== Drosophila melanogaster Casein kinase II subunit alpha (CkIIalpha) [P08181] ==

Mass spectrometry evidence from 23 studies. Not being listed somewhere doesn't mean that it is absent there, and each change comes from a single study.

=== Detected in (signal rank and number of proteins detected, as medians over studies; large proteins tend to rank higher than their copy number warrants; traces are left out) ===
- S2R+ cells | rank 220 of 4200 (1 study)
- preblastoderm embryo extract | rank 260 of 2500 (1 study)
- testis | rank 470 of 5700 (1 study)
- head | rank 680 of 5300 (3 studies, 480 to 1200)
- trachea | rank 290 of 700 (1 study)
- S2 cells (Drosophila melanogaster with Cricket paralysis virus) | rank 480 of 1400 (1 study)
- S2 cells | rank 480 of 1400 (1 study)
- midgut | rank 640 of 1900 (2 studies, 520 to 750)
- flight muscle | rank 720 of 2200 (1 study)
- embryo | rank 680 of 1600 (1 study)
- male accessory gland | rank 830 of 1600 (1 study)
- whole body | rank 1500 of 4900 (2 studies, 850 to 2100)
- prepupa | rank 1900 of 6900 (1 study)
- female reproductive tract | rank 1100 of 1700 (1 study)

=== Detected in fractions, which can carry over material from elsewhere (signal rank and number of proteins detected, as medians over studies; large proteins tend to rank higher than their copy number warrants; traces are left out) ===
- embryo, nucleus | rank 130 of 3600 (1 study)
- L2-4 cells, final pellet | rank 220 of 3300 (1 study)
- L2-4 cells, membranes | rank 320 of 3900 (1 study)
- L2-4 cells, soluble nuclear extract | rank 390 of 3800 (1 study)
- L2-4 cells, cytoplasm | rank 390 of 3300 (1 study)
- L2-4 cells, chromatin | rank 430 of 3400 (1 study)
- Kc167 cells, nucleus | rank 460 of 3600 (1 study)
- S2 cells, lipid droplets | rank 570 of 4100 (1 study)

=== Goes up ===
- dissected guts of adult male Drosophila melanogaster | P. entomophila infection (16 h) vs uninfected | 1.5-fold (n=5)

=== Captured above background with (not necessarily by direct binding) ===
- NeutrAvidin pull-downs of biotinylated proteins from fat body of Drosophila melanogaster larvae 6 h after wing imaginal disc ablation | cytosolic V5-TurboID vs lacZ without TurboID | quantified only in cytosolic V5-TurboID (n=3)
- NeutrAvidin pull-downs of biotinylated proteins from fat body of Drosophila melanogaster larvae 0 h after wing imaginal disc ablation | cytosolic V5-TurboID vs lacZ without TurboID | 3.4-fold (n=3)
- NeutrAvidin pull-downs of biotinylated proteins from fat body of non-ablated Drosophila melanogaster larvae, sampled at the 0 h time point | cytosolic V5-TurboID vs lacZ without TurboID | quantified only in cytosolic V5-TurboID (n=3)
- immunoprecipitates from synaptosome preparations of adult Drosophila melanogaster heads | anti-BRP immunoprecipitation vs IgG control | 9.4-fold (n=4)
- anti-HA pull-downs from body-wall carcass of third-instar Drosophila melanogaster larvae expressing the transgene in muscle (Mef2-GAL4) | HA-LUBEL 1-872 pull-down vs LacZ control | 110-fold (n=2)
- anti-FLAG pull-downs from Drosophila melanogaster S2 cells | Flag-Blanks pull-down vs untagged parental cells | quantified only in Flag-Blanks (n=3)